**SART1 Spliceosome associated factor 1, recruiter of U4/U6.U5 tri-snRNP, Sus scrofa**

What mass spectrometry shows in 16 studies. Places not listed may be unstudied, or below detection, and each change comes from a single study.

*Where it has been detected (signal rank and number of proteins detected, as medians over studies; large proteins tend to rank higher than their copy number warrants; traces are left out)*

* artery  #530 of 2100 (1 study)
* granulosa cells  #810 of 3700 (2 studies, 630 to 990)
* endometrium  #1100 of 5100 (1 study)
* anterior pituitary cells  #1600 of 6400 (1 study)
* pancreatic ductal organoids  #1900 of 8300 (1 study)
* stomach fundus  #1100 of 2400 (1 study)
* jejunum  #1400 of 3500 (1 study)
* peripheral blood mononuclear cells  #1300 of 2800 (1 study)
* duodenum  #1500 of 3500 (1 study)
* IPEC-J2 cells (Sus scrofa with Salmonella enterica)  #1200 of 2100 (1 study)
* ileum  #1600 of 3300 (1 study)
* lung  #2300 of 6100 (1 study)
* IPEC-J2 cells  #1300 of 2000 (1 study)
* pancreas  #2700 of 6500 (2 studies, 2500 to 2900)
* stomach pylorus  #1900 of 3000 (1 study)
* right ventricle  #2500 of 5000 (1 study)
* left ventricle  #2600 of 5000 (1 study)
* distal colon  #2100 of 3200 (1 study)
* cecum  #2200 of 3500 (1 study)
* liver  #2800 of 5600 (1 study)
* left atrium  #2800 of 5200 (1 study)
* lung  #2800 of 4600 (1 study)
* right atrium  #3000 of 5200 (1 study)
* longissimus dorsi muscle  #3300 of 5100 (1 study)